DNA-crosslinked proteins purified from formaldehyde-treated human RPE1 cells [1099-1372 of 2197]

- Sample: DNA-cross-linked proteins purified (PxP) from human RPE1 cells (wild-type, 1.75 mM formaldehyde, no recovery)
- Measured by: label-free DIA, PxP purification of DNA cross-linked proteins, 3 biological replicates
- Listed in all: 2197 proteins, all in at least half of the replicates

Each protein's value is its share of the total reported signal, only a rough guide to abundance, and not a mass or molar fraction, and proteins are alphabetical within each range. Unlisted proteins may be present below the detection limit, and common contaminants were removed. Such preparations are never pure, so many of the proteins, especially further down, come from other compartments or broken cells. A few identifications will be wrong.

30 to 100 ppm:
- ABCF2 – ATP-binding cassette sub-family F member 2
- ABLIM3 – Actin-binding LIM protein 3	usual location: cytoplasm
- ACADM – Medium-chain specific acyl-CoA dehydrogenase, mitochondrial	usual location: mitochondrion
- ACAT1 – Acetyl-CoA acetyltransferase, mitochondrial	usual location: mitochondrion
- ACO1 – Cytoplasmic aconitate hydratase	usual location: cytoplasm and cytosol
- ACSL3 – Fatty acid CoA ligase Acsl3	usual location: mitochondrion and peroxisome
- ADNP – Activity-dependent neuroprotector homeobox protein	usual location: nucleus and chromosome
- AFDN – Afadin	usual location: cell junction and adherens junction
- AGRN – Agrin	usual location: secreted and extracellular space
- AIMP1 – Aminoacyl tRNA synthase complex-interacting multifunctional protein 1	usual location: nucleus and cytoplasm
- ALDH18A1 – Delta-1-pyrroline-5-carboxylate synthase	usual location: mitochondrion
- ALDH1A1 – Aldehyde dehydrogenase 1A1	usual location: cytoplasm and cytosol
- ALDH3A2 – Aldehyde dehydrogenase family 3 member A2	usual location: microsome membrane and endoplasmic reticulum
- ALMS1 – Centrosome-associated protein ALMS1	usual location: cytoplasm and cytoskeleton
- ANK2 – Ankyrin-2	usual location: cytoplasm and cytoskeleton
- ANKHD1 – Ankyrin repeat and KH domain-containing protein 1	usual location: cytoplasm
- ANP32B – Acidic leucine-rich nuclear phosphoprotein 32 family member B	usual location: nucleus and cytoplasm
- ANXA7 – Annexin A7
- ARHGAP17 – Rho GTPase-activating protein 17	usual location: membrane and cytoplasm
- ARHGAP29 – Rho GTPase-activating protein 29
- ARL1 – ADP-ribosylation factor-like protein 1	usual location: Golgi and membrane
- ATP1B1 – Sodium/potassium-transporting ATPase subunit beta-1	usual location: cell membrane and apical cell membrane
- BIRC6 – Dual E2 ubiquitin-conjugating enzyme/E3 ubiquitin-protein ligase BIRC6	usual location: Golgi and endosome
- BPTF – Nucleosome-remodeling factor subunit BPTF	usual location: cytoplasm and nucleus
- CARS1 – Cysteine--tRNA ligase, cytoplasmic	usual location: cytoplasm
- CBR3 – Carbonyl reductase [NADPH] 3	usual location: cytoplasm
- CCDC88A – Girdin	usual location: cell membrane and cytoplasm
- CD2AP – CD2-associated protein	usual location: cytoplasm and cytoskeleton
- CD46 – Membrane cofactor protein	usual location: cytoplasmic vesicle and secretory vesicle
- CDC42BPA – Serine/threonine-protein kinase MRCK alpha	usual location: cytoplasm and cell projection
- CDCA8 – Borealin	usual location: nucleus and nucleolus
- CEP131 – Centrosomal protein of 131 kDa	usual location: cytoplasm and cytoskeleton
- CEP68 – Centrosomal protein of 68 kDa	usual location: cytoplasm and cytoskeleton
- CHD8 – Chromodomain-helicase-DNA-binding protein 8	usual location: nucleus
- CHERP – Calcium homeostasis endoplasmic reticulum protein	usual location: cytoplasm and perinuclear region
- CIT – Citron Rho-interacting kinase	usual location: cytoplasm
- CLPTM1 – Putative lipid scramblase CLPTM1	usual location: membrane
- CMSS1 – Protein CMSS1
- CNBP – CCHC-type zinc finger nucleic acid binding protein	usual location: nucleus and cytoplasm
- COMT – Catechol O-methyltransferase	usual location: cytoplasm and cell membrane
- COX17 – Cytochrome c oxidase copper chaperone	usual location: mitochondrion and cytoplasm
- COX7C – Cytochrome c oxidase subunit 7C, mitochondrial	usual location: mitochondrion
- CRIP2 – Cysteine-rich protein 2
- CRKL – Crk-like protein
- CTBP2 – C-terminal-binding protein 2	usual location: nucleus and synapse
- DAB2 – Disabled homolog 2	usual location: cytoplasm and cytoplasmic vesicle
- DBNL – Drebrin-like protein	usual location: cytoplasm and cytoskeleton
- DDB1 – DNA damage-binding protein 1	usual location: cytoplasm and nucleus
- DDX10 – Probable ATP-dependent RNA helicase DDX10	usual location: cytoplasm and nucleus
- DDX42 – ATP-dependent RNA helicase DDX42	usual location: cytoplasm and nucleus
- DDX52 – Probable ATP-dependent RNA helicase DDX52	usual location: nucleus and nucleolus
- DDX6 – Probable ATP-dependent RNA helicase DDX6	usual location: cytoplasm and p-body
- DOCK5 – Dedicator of cytokinesis protein 5	usual location: cytoplasm and cell membrane
- DYNC1I2 – Cytoplasmic dynein 1 intermediate chain 2	usual location: cytoplasm and cytoskeleton
- EDC4 – Enhancer of mRNA-decapping protein 4	usual location: cytoplasm and p-body
- EIF2AK2 – Interferon-induced, double-stranded RNA-activated protein kinase	usual location: cytoplasm and nucleus
- EIF3H – Eukaryotic translation initiation factor 3 subunit H	usual location: cytoplasm
- EIF4E – Eukaryotic translation initiation factor 4E	usual location: cytoplasm and p-body
- EIF4G3 – Eukaryotic translation initiation factor 4 gamma 3
- EIF5 – Eukaryotic translation initiation factor 5	usual location: cytoplasm
- EPHX1 – Epoxide hydrolase 1	usual location: microsome membrane and endoplasmic reticulum
- ERBIN – Erbin	usual location: cell junction and hemidesmosome
- ESD – S-formylglutathione hydrolase	usual location: cytoplasm and cytoplasmic vesicle
- ETF1 – Eukaryotic peptide chain release factor subunit 1	usual location: cytoplasm
- EXOSC10 – Exosome complex component 10	usual location: cytoplasm and nucleus
- FERMT2 – Fermitin family homolog 2	usual location: cytoplasm and cell cortex
- FKBP15 – FK506-binding protein 15	usual location: cytoplasm and cell projection
- FYCO1 – FYVE and coiled-coil domain-containing protein 1	usual location: cytoplasmic vesicle and autophagosome
- G3BP1 – Ras GTPase-activating protein-binding protein 1	usual location: cytoplasm and cytosol
- G3BP2 – Ras GTPase-activating protein-binding protein 2	usual location: cytoplasm and stress granule
- GAPDHS – Glyceraldehyde-3-phosphate dehydrogenase, testis-specific	usual location: cytoplasm
- GBE1 – 1,4-alpha-glucan-branching enzyme
- GCC2 – GRIP and coiled-coil domain-containing protein 2	usual location: cytoplasm and Golgi
- GDI2 – Rab GDP dissociation inhibitor beta	usual location: cytoplasm and membrane
- GGH – Gamma-glutamyl hydrolase	usual location: secreted and extracellular space
- GLYR1 – Cytokine-like nuclear factor N-PAC	usual location: nucleus and chromosome
- GNA11 – Guanine nucleotide-binding protein subunit alpha-11	usual location: cell membrane and cytoplasm
- GOLM1 – Golgi membrane protein 1	usual location: Golgi
- GPNMB – Transmembrane glycoprotein NMB	usual location: cell membrane and melanosome membrane
- HADHB – Trifunctional enzyme subunit beta, mitochondrial	usual location: mitochondrion and endoplasmic reticulum
- HEXB – Beta-hexosaminidase subunit beta	usual location: lysosome and cytoplasmic vesicle
- HPCAL1 – Hippocalcin-like protein 1	usual location: membrane
- HSD17B4 – Peroxisomal multifunctional enzyme type 2	usual location: peroxisome
- IDH2 – Isocitrate dehydrogenase [NADP], mitochondrial	usual location: mitochondrion
- INF2 – Inverted formin-2	usual location: cytoplasm and perinuclear region
- IQGAP3 – Ras GTPase-activating-like protein IQGAP3
- ITGA2 – Integrin alpha-2	usual location: membrane
- ITGB5 – Integrin beta-5	usual location: cell membrane
- IWS1 – Protein IWS1 homolog	usual location: nucleus
- JUP – Junction plakoglobin	usual location: cell junction and adherens junction
- KHDRBS3 – KH domain-containing, RNA-binding, signal transduction-associated protein 3	usual location: nucleus
- KIF23 – Kinesin-like protein KIF23	usual location: nucleus and cytoplasm
- KLC1 – Kinesin light chain 1	usual location: cell projection and growth cone
- KNOP1 – Lysine-rich nucleolar protein 1	usual location: nucleus and nucleolus
- KPNA2 – Importin subunit alpha-1	usual location: cytoplasm and nucleus
- KPNA3 – Importin subunit alpha-4	usual location: cytoplasm and nucleus
- KRI1 – Protein KRI1 homolog
- LANCL1 – Glutathione S-transferase LANCL1	usual location: cytoplasm and cell membrane
- LETM1 – Mitochondrial proton/calcium exchanger protein	usual location: mitochondrion
- LGALS8 – Galectin-8	usual location: cytoplasmic vesicle and cytoplasm
- LMTK2 – Serine/threonine-protein kinase LMTK2	usual location: membrane
- LNPEP – Leucyl-cystinyl aminopeptidase	usual location: cell membrane and secreted
- LPCAT2 – Lysophosphatidylcholine acyltransferase 2	usual location: endoplasmic reticulum and Golgi
- LPP – Lipoma-preferred partner	usual location: nucleus and cytoplasm
- LRBA – Lipopolysaccharide-responsive and beige-like anchor protein	usual location: cell membrane and endoplasmic reticulum
- LRRC47 – Leucine-rich repeat-containing protein 47
- MAP2 – Microtubule-associated protein 2	usual location: cytoplasm and cytoskeleton
- MAP4K4 – Mitogen-activated protein kinase kinase kinase kinase 4	usual location: cytoplasm
- MAP7D1 – MAP7 domain-containing protein 1	usual location: cytoplasm and cytoskeleton
- MARCKSL1 – MARCKS-related protein	usual location: cytoplasm and cytoskeleton
- MBP – Myelin basic protein	usual location: myelin membrane and nucleus
- MCM2 – DNA replication licensing factor MCM2	usual location: nucleus and chromosome
- MCM7 – DNA replication licensing factor MCM7	usual location: nucleus and chromosome
- METAP1 – Methionine aminopeptidase 1	usual location: cytoplasm
- MIA3 – Transport and Golgi organization protein 1 homolog	usual location: endoplasmic reticulum
- MORF4L2 – Mortality factor 4-like protein 2	usual location: nucleus
- MOSPD2 – Motile sperm domain-containing protein 2	usual location: endoplasmic reticulum
- MOV10 – Helicase MOV-10	usual location: cytoplasm and p-body
- MPZL1 – Myelin protein zero-like protein 1	usual location: membrane
- MSH3 – DNA mismatch repair protein Msh3
- MTCL1 – Microtubule cross-linking factor 1	usual location: lateral cell membrane and apical cell membrane
- MTHFD1L – Monofunctional C1-tetrahydrofolate synthase, mitochondrial	usual location: mitochondrion
- MYO5A – Unconventional myosin-Va
- MYO6 – Unconventional myosin-VI	usual location: Golgi and nucleus
- MYO9B – Unconventional myosin-IXb	usual location: cytoplasm and cell cortex
- NAA15 – N-alpha-acetyltransferase 15, NatA auxiliary subunit	usual location: cytoplasm and nucleus
- NACA – Nascent polypeptide-associated complex subunit alpha, muscle-specific form	usual location: cytoplasm and nucleus
- NBEAL2 – Neurobeachin-like protein 2	usual location: endoplasmic reticulum
- NCAPD2 – Condensin complex subunit 1	usual location: nucleus and cytoplasm
- NCAPG – Condensin complex subunit 3	usual location: nucleus and cytoplasm
- NCEH1 – Neutral cholesterol ester hydrolase 1	usual location: cell membrane and microsome
- NEMF – Ribosome quality control complex subunit NEMF	usual location: cytoplasm and cytosol
- NFAT5 – Nuclear factor of activated T-cells 5	usual location: nucleus and cytoplasm
- NGDN – Neuroguidin	usual location: nucleus and nucleolus
- NID1 – Nidogen-1	usual location: secreted and extracellular space
- NIPBL – Nipped-B-like protein	usual location: nucleus and chromosome
- NME1 – Nucleoside diphosphate kinase A	usual location: cytoplasm and nucleus
- NOC2L – Nucleolar complex protein 2 homolog	usual location: nucleus and nucleoplasm
- NOL7 – U3 small nucleolar RNA-associated protein NOL7	usual location: nucleus and nucleolus
- NOP14 – Nucleolar protein 14	usual location: nucleus and nucleolus
- NOTCH2 – Neurogenic locus notch homolog protein 2	usual location: cell membrane and nucleus
- NPEPPS – Puromycin-sensitive aminopeptidase	usual location: cytoplasm and cytosol
- NT5C2 – Cytosolic purine 5'-nucleotidase	usual location: cytoplasm and cytosol
- NUDC – Nuclear migration protein nudC	usual location: cytoplasm and cytoskeleton
- NUDT21 – Cleavage and polyadenylation specificity factor subunit 5	usual location: nucleus and cytoplasm
- NUFIP2 – FMR1-interacting protein NUFIP2	usual location: nucleus and cytoplasm
- NUP62 – Nuclear pore glycoprotein p62	usual location: nucleus and nuclear pore complex
- NUTF2 – Nuclear transport factor 2	usual location: cytoplasm and cytosol
- OGDH – 2-oxoglutarate dehydrogenase complex component E1	usual location: mitochondrion and nucleus
- PAPSS1 – Bifunctional 3'-phosphoadenosine 5'-phosphosulfate synthase 1
- PAWR – PRKC apoptosis WT1 regulator protein	usual location: cytoplasm and nucleus
- PBDC1 – Protein PBDC1
- PBRM1 – Protein polybromo-1	usual location: nucleus
- PDAP1 – 28 kDa heat- and acid-stable phosphoprotein
- PDS5A – Sister chromatid cohesion protein PDS5 homolog A	usual location: nucleus
- PDXK – Pyridoxal kinase	usual location: cytoplasm and cytosol
- PFAS – Phosphoribosylformylglycinamidine synthase	usual location: cytoplasm
- PGLS – 6-phosphogluconolactonase	usual location: cytoplasm
- PGM2 – Phosphopentomutase	usual location: cytoplasm and cytosol
- PHLDB1 – Pleckstrin homology-like domain family B member 1
- PLBD2 – Putative phospholipase B-like 2	usual location: lysosome
- PLCB3 – 1-phosphatidylinositol 4,5-bisphosphate phosphodiesterase beta-3	usual location: cytoplasm and membrane
- PLOD1 – Procollagen-lysine,2-oxoglutarate 5-dioxygenase 1	usual location: rough endoplasmic reticulum membrane
- POLR1B – DNA-directed RNA polymerase I subunit RPA2	usual location: nucleus and nucleolus
- PPA2 – Inorganic pyrophosphatase 2, mitochondrial	usual location: mitochondrion
- PPFIBP1 – Liprin-beta-1	usual location: cytoplasm and cell cortex
- PPIE – Peptidyl-prolyl cis-trans isomerase E	usual location: nucleus
- PPIG – Peptidyl-prolyl cis-trans isomerase G	usual location: nucleus
- PPP1CA – Serine/threonine-protein phosphatase PP1-alpha catalytic subunit	usual location: cytoplasm and nucleus
- PRDX4 – Peroxiredoxin-4	usual location: cytoplasm and endoplasmic reticulum
- PRKAR1A – cAMP-dependent protein kinase type I-alpha regulatory subunit	usual location: cell membrane
- PRPF19 – Pre-mRNA-processing factor 19	usual location: nucleus and nucleoplasm
- PRRC2A – Protein PRRC2A	usual location: cytoplasm and nucleus
- PSMC6 – 26S proteasome regulatory subunit 10B	usual location: cytoplasm and nucleus
- PSMD1 – 26S proteasome non-ATPase regulatory subunit 1
- PSMD8 – 26S proteasome non-ATPase regulatory subunit 8
- PSME3 – Proteasome activator complex subunit 3	usual location: nucleus and cytoplasm
- PTPN1 – Tyrosine-protein phosphatase non-receptor type 1	usual location: endoplasmic reticulum
- PTPN12 – Tyrosine-protein phosphatase non-receptor type 12	usual location: cytoplasm and cell junction
- PUM1 – Pumilio homolog 1	usual location: cytoplasm and p-body
- PXN – Paxillin	usual location: cytoplasm and cytoskeleton
- QARS1 – Glutamine--tRNA ligase	usual location: cytoplasm and cytosol
- RAD21 – Double-strand-break repair protein rad21 homolog	usual location: nucleus and chromosome
- RANBP3 – Ran-binding protein 3	usual location: cytoplasm and nucleus
- RAVER1 – Ribonucleoprotein PTB-binding 1	usual location: nucleus and cytoplasm
- RB1 – Retinoblastoma-associated protein	usual location: nucleus and cytoplasm
- RBFOX2 – RNA binding protein fox-1 homolog 2	usual location: nucleus and cytoplasm
- RBM10 – RNA-binding protein 10	usual location: nucleus
- RBM12B – RNA-binding protein 12B
- RBM25 – RNA-binding protein 25	usual location: nucleus and cytoplasm
- RBM26 – RNA-binding protein 26
- RCN2 – Reticulocalbin-2	usual location: endoplasmic reticulum
- RFC2 – Replication factor C subunit 2	usual location: nucleus
- RNF213 – E3 ubiquitin-protein ligase RNF213	usual location: cytoplasm and cytosol
- RNF214 – RING finger protein 214
- RPF2 – Ribosome production factor 2 homolog	usual location: nucleus and nucleolus
- RPL30 – Large ribosomal subunit protein eL30	usual location: cytoplasm
- RPS13 – Small ribosomal subunit protein uS15	usual location: cytoplasm and nucleus
- RPS15A – Small ribosomal subunit protein uS8	usual location: cytoplasm and nucleus
- RPS17 – Small ribosomal subunit protein eS17	usual location: cytoplasm and nucleus
- RPS6KA2 – Ribosomal protein S6 kinase alpha-2	usual location: nucleus and cytoplasm
- RRAGC – Ras-related GTP-binding protein C	usual location: cytoplasm and nucleus
- RRAS – Ras-related protein R-Ras	usual location: cell membrane
- RSF1 – Remodeling and spacing factor 1	usual location: nucleus
- RTN3 – Reticulon-3	usual location: endoplasmic reticulum and Golgi
- RUVBL1 – RuvB-like 1	usual location: nucleus and nucleoplasm
- SARS1 – Serine--tRNA ligase, cytoplasmic	usual location: cytoplasm and nucleus
- SART1 – U4/U6.U5 tri-snRNP-associated protein 1	usual location: nucleus
- SCAF1 – Splicing factor, arginine/serine-rich 19	usual location: nucleus
- SCRN1 – Secernin-1	usual location: cytoplasm
- SDHA – Succinate dehydrogenase [ubiquinone] flavoprotein subunit, mitochondrial	usual location: mitochondrion
- SEC24B – Protein transport protein Sec24B	usual location: cytoplasmic vesicle and copii-coated vesicle membrane
- SEC63 – Translocation protein SEC63 homolog	usual location: endoplasmic reticulum
- SF3A3 – Splicing factor 3A subunit 3	usual location: nucleus
- SFRP1 – Secreted frizzled-related protein 1	usual location: secreted
- SLC16A1 – Monocarboxylate transporter 1	usual location: cell membrane and basolateral cell membrane
- SLC38A1 – Sodium-coupled neutral amino acid symporter 1	usual location: cell membrane
- SLC7A5 – Large neutral amino acids transporter small subunit 1	usual location: apical cell membrane and cell membrane
- SMARCA1 – SWI/SNF-related matrix-associated actin-dependent regulator of chromatin subfamily A member 1	usual location: nucleus and chromosome
- SMC1A – Structural maintenance of chromosomes protein 1A	usual location: nucleus and chromosome
- SMG1 – Serine/threonine-protein kinase SMG1	usual location: nucleus and cytoplasm
- SNX6 – Sorting nexin-6	usual location: early endosome and early endosome membrane
- SNX9 – Sorting nexin-9	usual location: cytoplasmic vesicle membrane and cell membrane
- SP100 – Nuclear autoantigen Sp-100	usual location: nucleus and pml body
- SP110 – Sp110 nuclear body protein	usual location: nucleus
- SPAG9 – C-Jun-amino-terminal kinase-interacting protein 4	usual location: cytoplasm and perinuclear region
- SPATS2L – SPATS2-like protein	usual location: cytoplasm and nucleus
- SPECC1L – Cytospin-A	usual location: cytoplasm and cytoskeleton
- SPPL2A – Signal peptide peptidase-like 2A	usual location: late endosome membrane and lysosome
- SRP54 – Signal recognition particle subunit SRP54	usual location: nucleus and cytoplasm
- SRRT – Serrate RNA effector molecule homolog	usual location: nucleus and nucleoplasm
- SRSF2 – Serine/arginine-rich splicing factor 2	usual location: nucleus and nucleoplasm
- STAT2 – Signal transducer and activator of transcription 2	usual location: cytoplasm and nucleus
- STAT3 – Signal transducer and activator of transcription 3	usual location: cytoplasm and nucleus
- STAT6 – Signal transducer and activator of transcription 6	usual location: cytoplasm and nucleus
- SUGP2 – SURP and G-patch domain-containing protein 2	usual location: nucleus
- SUGT1 – Protein SGT1 homolog	usual location: cytoplasm and nucleus
- SUPT6H – Transcription elongation factor SPT6	usual location: nucleus
- SURF6 – Surfeit locus protein 6	usual location: nucleus and nucleoplasm
- SVIL – Supervillin	usual location: cell membrane and cytoplasm
- TACC1 – Transforming acidic coiled-coil-containing protein 1	usual location: cytoplasm and nucleus
- TAGLN – Transgelin	usual location: cytoplasm
- TARS1 – Threonine--tRNA ligase 1, cytoplasmic	usual location: cytoplasm
- TBC1D2 – TBC1 domain family member 2A	usual location: cytoplasm and cytoplasmic vesicle
- TEAD1 – Transcriptional enhancer factor TEF-1	usual location: nucleus
- TGFB1I1 – Transforming growth factor beta-1-induced transcript 1 protein	usual location: cell junction and focal adhesion
- TIPRL – TIP41-like protein	usual location: cytoplasm
- TM2D3 – TM2 domain-containing protein 3	usual location: membrane
- TMEM43 – Transmembrane protein 43	usual location: endoplasmic reticulum and nucleus
- TPX2 – Targeting protein for Xklp2	usual location: nucleus and cytoplasm
- TRIO – Triple functional domain protein	usual location: cytoplasm and cell projection
- TUBB1 – Tubulin beta-1 chain	usual location: cytoplasm and cytoskeleton
- U2SURP – U2 snRNP-associated SURP motif-containing protein	usual location: nucleus
- UBA2 – SUMO-activating enzyme subunit 2	usual location: cytoplasm and nucleus
- UBASH3B – Ubiquitin-associated and SH3 domain-containing protein B	usual location: cytoplasm and nucleus
- UBE2I – SUMO-conjugating enzyme UBC9	usual location: nucleus and cytoplasm
- UHRF2 – E3 ubiquitin-protein ligase UHRF2	usual location: nucleus and chromosome
- UNC45A – Protein unc-45 homolog A	usual location: cytoplasm and perinuclear region
- UQCRC2 – Cytochrome b-c1 complex subunit 2, mitochondrial	usual location: mitochondrion
- USP7 – Ubiquitin carboxyl-terminal hydrolase 7	usual location: nucleus and cytoplasm
- UTP11 – Probable U3 small nucleolar RNA-associated protein 11	usual location: nucleus and nucleolus
- VEZF1 – Vascular endothelial zinc finger 1	usual location: nucleus
- VPS29 – Vacuolar protein sorting-associated protein 29	usual location: cytoplasm and membrane
- WARS1 – Tryptophan--tRNA ligase, cytoplasmic	usual location: cytoplasm
- WDHD1 – WD repeat and HMG-box DNA-binding protein 1	usual location: nucleus and nucleoplasm
- WDR33 – pre-mRNA 3' end processing protein WDR33	usual location: nucleus
- XPOT – Exportin-T	usual location: nucleus and cytoplasm
- YTHDF2 – YTH domain-containing family protein 2	usual location: cytoplasm and cytosol
- YTHDF3 – YTH domain-containing family protein 3	usual location: cytoplasm and cytosol
- YY1 – Transcriptional repressor protein YY1	usual location: nucleus
- ZC3H15 – Zinc finger CCCH domain-containing protein 15	usual location: cytoplasm and nucleus
- ZC3H7B – Zinc finger CCCH domain-containing protein 7B	usual location: nucleus
- ZNF148 – Zinc finger protein 148	usual location: nucleus
- ZNF800 – Zinc finger protein 800	usual location: nucleus